## Homo sapiens Aminoacyl tRNA synthase complex-interacting multifunctional protein 1 (AIMP1) (entries 1 to 269 of 1078)

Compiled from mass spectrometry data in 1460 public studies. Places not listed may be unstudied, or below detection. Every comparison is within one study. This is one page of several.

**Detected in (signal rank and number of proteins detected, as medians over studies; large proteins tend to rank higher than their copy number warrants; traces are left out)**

- mammary epithelial and breast cancer cell lines: no. 120 of 4300 (1 study)
- SNU-C5 cells (Homo sapiens with Escherichia coli): no. 390 of 9100 (1 study)
- SNU-C5 cells: no. 370 of 8000 (1 study)
- 143B cells: no. 280 of 4500 (1 study)
- 1BR3-hTERT cells: no. 380 of 7400 (1 study)
- endothelial colony forming cells: no. 400 of 8300 (1 study)
- MFM223 and MDA-MB-231 cells: no. 370 of 6900 (1 study)
- Huh7 cells (Homo sapiens with Severe acute respiratory syndrome coronavirus 2): no. 360 of 5900 (2 studies, 360 to 370)
- ERα-CALUX cells: no. 330 of 4700 (1 study)
- MD55A3 cells: no. 440 of 7700 (1 study)
- 293T cells (Homo sapiens with Severe acute respiratory syndrome coronavirus 2): no. 460 of 7600 (1 study)
- cultured breast cell line: no. 450 of 6900 (1 study)
- prostate cancer organoids: no. 460 of 7100 (1 study)
- VL-17A cells: no. 430 of 6100 (1 study)
- imBMEP-A cells: no. 330 of 3500 (1 study)
- Patu-T cells: no. 300 of 2800 (1 study)
- Panc 10.05 cells: no. 420 of 5500 (1 study)
- GSC456 glioblastoma stem cells: no. 480 of 7000 (1 study)
- prostate tumor orthograft (Homo sapiens with Mus musculus): no. 310 of 3000 (1 study)
- LP-1 cells: no. 530 of 8100 (1 study)
- SK-BR-3 cells: no. 440 of 5600 (3 studies, 350 to 680)
- SEM cells: no. 560 of 8100 (1 study)
- LS174T cells: no. 440 of 4700 (2 studies, 400 to 470)
- Kasumi-1 cells: no. 430 of 4500 (3 studies, 280 to 820)
- luminal progenitor cells: no. 500 of 5800 (1 study)
- Flp-In T-REx 293 cells: no. 600 of 8300 (1 study)
- HEK293 Flp-In cells: no. 600 of 8400 (1 study)
- OE19 cells: no. 380 of 3200 (1 study)
- aortic smooth muscle cells: no. 480 of 5300 (1 study)
- SK-N-BE(2)-C cells: no. 460 of 4700 (1 study)
- OECM-1 cells: no. 550 of 6700 (1 study)
- HLE-B3 cells: no. 460 of 4600 (1 study)
- KM12L4a cells: no. 500 of 5600 (1 study)
- MDA-MB-468 cells: no. 500 of 5600 (5 studies, 360 to 720)
- OCI-Ly1 cells: no. 600 of 7900 (1 study)
- hTERT RPE-1 cells: no. 570 of 7100 (3 studies, 430 to 950)
- THP-1 macrophages (Homo sapiens with Vaccinia virus): no. 580 of 7200 (1 study)
- LM3 cells: no. 500 of 5300 (1 study)
- lymphoma cell lines: no. 660 of 9100 (1 study)
- SQ20B cells: no. 400 of 3200 (1 study)
- HFFF-TERT fibroblasts (Homo sapiens with human cytomegalovirus): no. 540 of 5800 (1 study)
- RC-K8 cells: no. 630 of 7800 (1 study)
- SK-N-SH cells (Homo sapiens with Severe acute respiratory syndrome coronavirus 2): no. 490 of 4600 (1 study)
- IMR-32 cells: no. 400 of 3200 (1 study)
- SK-MEL-2 cells: no. 580 of 6600 (1 study)
- OPM-2 cells: no. 650 of 8100 (1 study)
- cholangiocytes: no. 620 of 7500 (1 study)
- JJN-3 cells: no. 670 of 8400 (1 study)
- A-498 cells: no. 530 of 5300 (2 studies, 440 to 620)
- HaCaT cells (Homo sapiens with Human alphaherpesvirus 1): no. 550 of 5800 (1 study)
- SCC61 cells: no. 420 of 3300 (1 study)
- SW1463 cells: no. 680 of 8600 (1 study)
- Mast97 cells: no. 690 of 8700 (1 study)
- H1688 cells: no. 340 of 2200 (1 study)
- low-grade serous ovarian carcinoma cell lines: no. 550 of 5500 (1 study)
- MM.1S cells: no. 560 of 5600 (8 studies, middle half 480 to 670)
- HK-2 cells: no. 500 of 4600 (2 studies, 490 to 520)
- HT-29 cells: no. 630 of 7100 (6 studies, 520 to 920)
- 1321N1 cells: no. 770 of 11000 (1 study)
- MOLM-13 cells: no. 520 of 4800 (4 studies, 410 to 820)
- HK-2 cells (Homo sapiens with Severe acute respiratory syndrome coronavirus 2): no. 500 of 4300 (1 study)
- mammary xenograft tumor (Homo sapiens with Mus musculus): no. 680 of 8100 (1 study)
- LS180 cells: no. 800 of 11000 (1 study)
- 293T cells: no. 560 of 5400 (2 studies, 440 to 680)
- PEER cells: no. 440 of 3400 (1 study)
- MCF7 and T47D cells: no. 660 of 7400 (1 study)
- U1 cells (Homo sapiens with Human immunodeficiency virus 1): no. 620 of 6400 (1 study)
- A549-hACE2 cells (Homo sapiens with Severe acute respiratory syndrome coronavirus 2): no. 640 of 6700 (1 study)
- A549-hACE2 cells: no. 640 of 6700 (1 study)
- QBI-293 cells: no. 650 of 7000 (1 study)
- PSN1 cells: no. 740 of 8900 (1 study)
- iPSC-derived neuronal cells: no. 680 of 7600 (1 study)
- AsPC-1 cells: no. 490 of 4000 (3 studies, 410 to 500)
- HBEC3-KT cells: no. 530 of 4600 (1 study)
- JSQ-3 cells: no. 450 of 3300 (1 study)
- SW48 cells: no. 460 of 3400 (1 study)
- RPMI-8226 cells: no. 550 of 4900 (3 studies, 290 to 620)
- CCRF-CEM cells: no. 480 of 3600 (1 study)
- MDA-MB-231-LM2 cells: no. 590 of 5600 (1 study)
- KCNR cells: no. 740 of 8700 (1 study)
- ACHN cells: no. 470 of 3400 (1 study)
- HEK293A cells: no. 530 of 4400 (1 study)
- MKN cells: no. 380 of 2200 (1 study)
- cartilage chondrocytes: no. 450 of 3100 (1 study)
- MOLT-16 cells: no. 470 of 3400 (1 study)
- WM239A cells: no. 680 of 7200 (1 study)
- MAST109 cells: no. 760 of 8700 (1 study)
- H4 cells: no. 580 of 5100 (1 study)
- K562 cells: no. 630 of 5900 (23 studies, middle half 500 to 790)
- Caco-2 cells (Homo sapiens with Severe acute respiratory syndrome coronavirus 2): no. 580 of 5100 (4 studies, 370 to 890)
- HL-60 cells: no. 550 of 4600 (6 studies, 370 to 3000)
- A375 cells: no. 620 of 5800 (15 studies, middle half 500 to 750)
- HCC1937 cells: no. 520 of 4100 (1 study)
- 22Rv1 cells: no. 590 of 5100 (9 studies, middle half 270 to 720)
- MEL202 R625G-DEG cells: no. 730 of 7900 (1 study)
- OV81.2 cells: no. 700 of 7200 (1 study)
- BeWo b30 cells: no. 520 of 4000 (1 study)
- HPAF-II cells: no. 430 of 2700 (3 studies, 400 to 760)
- U2OS cells: no. 570 of 4800 (20 studies, middle half 520 to 720)
- SUIT-2.028 cells: no. 350 of 1700 (1 study)
- cardiac fibroblasts: no. 470 of 3200 (2 studies, 250 to 690)
- kidney tubular epithelial cells: no. 800 of 9200 (1 study)
- kidney endothelial cells: no. 770 of 8500 (1 study)
- pericytes (Homo sapiens with Severe acute respiratory syndrome coronavirus 2): no. 680 of 6500 (1 study)
- monocyte-derived mature dendritic cells: no. 520 of 3900 (1 study)
- EBC-1 cells: no. 590 of 5000 (2 studies, 300 to 890)
- brain endothelial cells: no. 780 of 8500 (1 study)
- DKFZ-BT40 cells: no. 640 of 5600 (1 study)
- blood outgrowth endothelial cells: no. 770 of 8300 (1 study)
- OCI cells: no. 460 of 2900 (1 study)
- cardiac endothelial cells: no. 780 of 8400 (1 study)
- HepG2 cells: no. 650 of 5800 (21 studies, middle half 580 to 890)
- embryoid bodies: no. 720 of 7200 (1 study)
- stem cell-derived islets: no. 580 of 4700 (1 study)
- meibomian gland carcinoma cells: no. 520 of 3800 (1 study)
- SKM-1 cells: no. 660 of 6000 (1 study)
- Caki-2 cells: no. 390 of 2100 (2 studies, 360 to 420)
- H4 neuroglioma cells: no. 500 of 3500 (1 study)
- SK-N-BE(2) cells: no. 700 of 6600 (2 studies, 600 to 790)
- JeKo-1 cells: no. 640 of 5500 (1 study)
- lung endothelial cells: no. 790 of 8500 (1 study)
- DLD-1 cells: no. 530 of 3800 (9 studies, middle half 480 to 560)
- KM12C cells: no. 720 of 6800 (1 study)
- liver endothelial cells: no. 800 of 8400 (1 study)
- NUGC cells: no. 420 of 2200 (1 study)
- fibroblasts (Homo sapiens with human cytomegalovirus): no. 710 of 6600 (1 study)
- mature monocyte-derived dendritic cells (Homo sapiens with human herpesvirus 1): no. 540 of 3800 (1 study)
- HCCLM3 cells: no. 680 of 5800 (1 study)
- stem cell-derived cerebral organoids: no. 660 of 5600 (1 study)
- SU.86.86 cells: no. 790 of 7900 (1 study)
- LPS141 cells: no. 720 of 6600 (1 study)
- HGEK-16 gingival keratinocytes (Homo sapiens with Aggregatibacter aphrophilus): no. 510 of 3300 (1 study)
- Caco-2 cells: no. 600 of 4500 (7 studies, 500 to 1200)
- P12-ICHIKAWA cells: no. 520 of 3300 (1 study)
- pericytes (Homo sapiens with Human immunodeficiency virus 1 with Severe acute respiratory syndrome coronavirus 2): no. 730 of 6500 (1 study)
- SK-OV-3 cells: no. 530 of 3400 (6 studies, 170 to 1100)
- HGEK-16 gingival keratinocytes (Homo sapiens with Aggregatibacter aphrophilus with Aggregatibacter actinomycetemcomitans): no. 520 of 3300 (1 study)
- HFFF-TERT fibroblasts: no. 750 of 6900 (2 studies, 740 to 760)
- Huh7 cells: no. 760 of 6900 (13 studies, middle half 690 to 950)
- pancreatic cancer cell lines: no. 540 of 3500 (1 study)
- SW1990 cells: no. 770 of 7000 (1 study)
- microglia: no. 780 of 7200 (1 study)
- THP-1 cells (Homo sapiens with Mycobacterium marinum): no. 510 of 3100 (1 study)
- A549-ACE2 cells (Homo sapiens with Severe acute respiratory syndrome-related coronavirus): no. 700 of 5700 (1 study)
- RD cells (Homo sapiens with Enterovirus A71): no. 470 of 2600 (1 study)
- Ewing sarcoma cells: no. 790 of 7300 (1 study)
- olfactory neuroepithelial cells: no. 500 of 2900 (1 study)
- trophectoderm-like cells: no. 860 of 8600 (1 study)
- RKO cells: no. 670 of 5200 (9 studies, middle half 600 to 1000)
- HFFF-TERT fibroblasts (Homo sapiens with Vaccinia virus): no. 770 of 6900 (2 studies, 760 to 790)
- HCT-15 cells: no. 710 of 5900 (2 studies, 490 to 930)
- KM12SM cells: no. 760 of 6700 (1 study)
- bone marrow plasma cells: no. 660 of 4900 (2 studies, 620 to 690)
- valve interstitial cells: no. 810 of 7600 (1 study)
- KMS-34 cells: no. 640 of 4700 (1 study)
- astrocytes (Homo sapiens with Severe acute respiratory syndrome coronavirus 2): no. 700 of 5600 (1 study)
- TT cells: no. 850 of 8100 (1 study)
- NCI-H23 cells: no. 690 of 5400 (2 studies, 510 to 880)
- HPDE cells: no. 470 of 2500 (1 study)
- MV4-11 cells: no. 750 of 6300 (6 studies, 640 to 1300)
- urothelial cells: no. 820 of 7500 (1 study)
- monocyte-derived mature dendritic cells (Homo sapiens with Human alphaherpesvirus 1): no. 590 of 3900 (1 study)
- NALM-6 cells: no. 860 of 8100 (1 study)
- fibroblasts (Homo sapiens with Murine respirovirus): no. 820 of 7300 (1 study)
- mature monocyte-derived dendritic cells (Homo sapiens with human herpesvirus 2): no. 590 of 3800 (1 study)
- ECRF24 cells: no. 550 of 3300 (1 study)
- stratum corneum: no. 570 of 3500 (1 study)
- PANC-1 and stellate cell co-culture: no. 450 of 2200 (1 study)
- N/TERT keratinocytes: no. 660 of 4700 (1 study)
- Ramos cells: no. 650 of 4500 (5 studies, 510 to 800)
- HMy2.C1R cells: no. 850 of 7700 (1 study)
- SUM159PT cells: no. 720 of 5600 (6 studies, 530 to 3000)
- HUVEC-CS cells: no. 750 of 5900 (1 study)
- DKFZ-BT66 cells: no. 740 of 5700 (1 study)
- HEL cells: no. 720 of 5500 (1 study)
- A549 cells (Homo sapiens with Influenza A virus): no. 820 of 7100 (4 studies, 750 to 970)
- HCT116 cells: no. 700 of 5100 (34 studies, middle half 560 to 840)
- testis: no. 740 of 5700 (1 study)
- SKOV3-IP1 cells: no. 780 of 6300 (1 study)
- HFFF-TERT fibroblasts (Homo sapiens with Human betaherpesvirus 5): no. 820 of 7000 (2 studies, 640 to 1000)
- BT-474 cells: no. 750 of 5800 (4 studies, 560 to 1100)
- HEK293T cells: no. 670 of 4700 (50 studies, middle half 480 to 760)
- ALL-SIL cells: no. 560 of 3300 (1 study)
- A549-ACE2 cells (Homo sapiens with Severe acute respiratory syndrome coronavirus 2): no. 740 of 5700 (3 studies, 660 to 770)
- Calu-3 cells: no. 850 of 7400 (2 studies, 790 to 900)
- KYSE-270 cells: no. 890 of 8300 (1 study)
- Jurkat cells: no. 740 of 5600 (19 studies, middle half 660 to 860)
- BxPC-3 cells: no. 570 of 3300 (3 studies, 560 to 660)
- Calu-3 cells (Homo sapiens with Severe acute respiratory syndrome coronavirus 2): no. 850 of 7400 (4 studies, 660 to 1200)
- ABC-1 cells: no. 570 of 3300 (1 study)
- Huh7 cells (Homo sapiens with MERS coronavirus): no. 820 of 6900 (1 study)
- BJ-5ta cells: no. 800 of 6400 (1 study)
- A549 cells: no. 780 of 6100 (32 studies, middle half 610 to 990)
- cervical squamous cell carcinoma cells: no. 790 of 6300 (1 study)
- HD-MB03 cells: no. 660 of 4300 (2 studies, 460 to 850)
- AC16 cells (Homo sapiens with Severe acute respiratory syndrome coronavirus 2): no. 660 of 4400 (1 study)
- urothelial cells (Homo sapiens with BK polyomavirus): no. 870 of 7500 (1 study)
- gastric cancer cell lines: no. 870 of 7500 (1 study)
- SH-SY5Y cells: no. 840 of 7100 (16 studies, middle half 710 to 1100)
- HT-1080 cells: no. 710 of 5000 (5 studies, 520 to 1800)
- Hep3B2.1-7 cells: no. 810 of 6600 (1 study)
- epidermis of skin equivalent: no. 610 of 3700 (1 study)
- AMO-1 cells: no. 630 of 3900 (2 studies, 400 to 860)
- astrocytes (Homo sapiens with Human immunodeficiency virus 1 with Severe acute respiratory syndrome coronavirus 2): no. 750 of 5600 (1 study)
- JHOC-5 cells: no. 830 of 6900 (2 studies, 800 to 870)
- Huh7 cells (Homo sapiens with SARS coronavirus): no. 810 of 6500 (1 study)
- metastatic pancreatic ductal adenocarcinoma tumor: no. 840 of 7000 (1 study)
- NB4 cells: no. 710 of 4900 (2 studies, 500 to 910)
- PLB-985 cells: no. 780 of 5900 (1 study)
- C3A cells: no. 600 of 3400 (1 study)
- motor cortex: no. 560 of 3000 (1 study)
- pancreatic cancer cells: no. 810 of 6300 (3 studies, 610 to 2500)
- tumor: no. 800 of 6200 (1 study)
- SW480 and SW620 cells: no. 620 of 3700 (1 study)
- hematopoietic stem cells: no. 600 of 3500 (1 study)
- THP-1 cells: no. 680 of 4400 (20 studies, middle half 510 to 990)
- lentoid bodies: no. 950 of 8700 (1 study)
- KG-1a cells: no. 790 of 6000 (1 study)
- BT-20 cells: no. 800 of 6000 (2 studies, 650 to 940)
- A1847 cells: no. 680 of 4400 (1 study)
- HGEK-16 gingival keratinocytes: no. 570 of 3100 (1 study)
- SK-MEL-28 cells: no. 860 of 7000 (2 studies, 700 to 1000)
- SK-MEL-147 cells: no. 920 of 8000 (1 study)
- skin organoid epidermis: no. 870 of 7100 (1 study)
- NCI-H1568 cells: no. 870 of 7200 (1 study)
- T2 cells: no. 710 of 4700 (1 study)
- HAP1 cells: no. 870 of 7000 (12 studies, middle half 720 to 950)
- ML-2 cells: no. 790 of 5800 (1 study)
- PL45 cells: no. 520 of 2500 (1 study)
- HUVEC: no. 810 of 6000 (7 studies, 690 to 1200)
- ME-1 cells: no. 790 of 5800 (1 study)
- CD34+ hematopoietic stem/progenitor cells: no. 870 of 7000 (1 study)
- SK-N-BE(2) cells (Homo sapiens with Human alphaherpesvirus 3): no. 780 of 5600 (1 study)
- NCI-H1650 cells: no. 600 of 3300 (1 study)
- HSB-2 cells: no. 600 of 3300 (1 study)
- PL-21 cells: no. 800 of 5700 (1 study)
- KARPAS-45 cells: no. 610 of 3400 (1 study)
- neuroblastoma cells: no. 550 of 2700 (2 studies, 500 to 600)
- hTERT-BJ-5ta fibroblasts: no. 510 of 2300 (1 study)
- NCI-H2030 cells: no. 790 of 5600 (2 studies, 640 to 940)
- LNCaP cells: no. 740 of 5000 (8 studies, middle half 620 to 850)
- MDA-MB-436 cells: no. 430 of 1600 (1 study)
- cancer cell lines: no. 880 of 6900 (2 studies, 680 to 1100)
- SK-N-SH cells (Homo sapiens with Japanese encephalitis virus): no. 600 of 3200 (1 study)
- U937 cells: no. 780 of 5400 (6 studies, 510 to 830)
- LOUCY cells: no. 640 of 3600 (1 study)
- SaOS-2 cells: no. 890 of 7000 (1 study)
- MDA-MB-231 cells: no. 690 of 4100 (38 studies, middle half 590 to 990)
- bone marrow reticulocytes: no. 440 of 1700 (1 study)
- dermal microvascular endothelial cells: no. 870 of 6700 (2 studies, 780 to 960)
- HEK293 cells: no. 780 of 5400 (53 studies, middle half 620 to 930)
- HEK293T cells (Homo sapiens with Human immunodeficiency virus 1): no. 300 of 800 (1 study)
- iPSC-derived endothelial cells: no. 880 of 6700 (1 study)
- A549-ACE2 cells: no. 810 of 5700 (3 studies, 710 to 870)
- OV231 cells: no. 910 of 7200 (1 study)
- RPTEC/TERT1 cells: no. 620 of 3300 (2 studies, 590 to 650)
- ovarian clear cell carcinoma cells: no. 840 of 6100 (1 study)
- renal proximal tubular epithelial cells: no. 930 of 7500 (1 study)
- KM12 cells: no. 800 of 5500 (2 studies)
- LS1034 cells: no. 960 of 7900 (1 study)
- T-REx-293 cells: no. 910 of 7100 (2 studies, 660 to 1200)
- MCF7-TR cells: no. 610 of 3100 (1 study)
- MCF10A cells: no. 730 of 4500 (10 studies, middle half 640 to 770)
- H1299 cells: no. 930 of 7300 (3 studies, 660 to 2500)
- cultured adipocytes: no. 840 of 6000 (1 study)
- renal proximal tubular epithelial cells (Homo sapiens with BK polyomavirus): no. 940 of 7500 (1 study)
- OCI-AML3 cells: no. 720 of 4300 (3 studies, 640 to 840)
- neural stem cells: no. 1000 of 8400 (2 studies, 890 to 1100)
- cancer-associated fibroblasts: no. 900 of 6700 (2 studies, 790 to 1000)